Dido1 (Death inducer-obliterator 1) in Rattus norvegicus [A0A8I5ZXE0]

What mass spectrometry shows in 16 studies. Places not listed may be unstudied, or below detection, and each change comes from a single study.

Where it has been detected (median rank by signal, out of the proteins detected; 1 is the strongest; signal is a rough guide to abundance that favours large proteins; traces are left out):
* R28 cells [#1100 of 4200 (1 study)]
* INS-1E cells [#2100 of 10000 (1 study)]
* heart primordium [#2000 of 7200 (1 study)]
* primitive heart tube [#2200 of 7100 (1 study)]
* liver [#1700 of 3900 (2 studies, 1600 to 1800)]
* neurointermediate lobe of pituitary [#2400 of 7400 (2 studies, 1900 to 2800)]
* bone marrow mesenchymal stromal cells [#2700 of 7300 (1 study)]
* thymus [#2000 of 3800 (1 study)]
* INS-1 cells [#2700 of 5000 (1 study)]
* heart [#3800 of 6500 (2 studies, 3400 to 4200)]
* NR8383 cells [#3900 of 6000 (1 study)]
* hippocampus [#5000 of 8500 (2 studies, 4200 to 5700)]
* spinal cord [#5000 of 7100 (1 study)]

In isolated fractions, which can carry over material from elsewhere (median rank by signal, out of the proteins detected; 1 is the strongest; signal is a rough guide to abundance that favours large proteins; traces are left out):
* INS-1E cells, membranes [#870 of 9300 (1 study)]
* INS-1E cells, nucleus [#2500 of 9300 (1 study)]

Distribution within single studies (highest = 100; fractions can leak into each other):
* fractions of INS-1E cells: membranes 100, whole 33, nucleus 25, cytoplasm 4

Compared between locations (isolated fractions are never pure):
* cytoplasm vs total lysate [Rattus norvegicus INS-1E cells]: 11× lower (n=3)
* membrane fraction vs total lysate [Rattus norvegicus INS-1E cells]: 2.4× higher (n=3)